hex-3 – beta-N-acetylhexosaminidase in Caenorhabditis elegans

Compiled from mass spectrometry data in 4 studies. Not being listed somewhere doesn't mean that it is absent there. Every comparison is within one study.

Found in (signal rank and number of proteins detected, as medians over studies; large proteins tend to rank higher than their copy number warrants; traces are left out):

• whole organism	rank 3400 of 5300 (1 study)
• whole animal	rank 3700 of 6000 (1 study)

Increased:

• day 6 vs day 0, wild type, in insoluble protein aggregates from Caenorhabditis elegans: 1.9x (n=3)
• adult day 12 vs adult day 2, both control RNAi, in whole adult Caenorhabditis elegans worms fed E. coli HT115: 1.8x (n=5)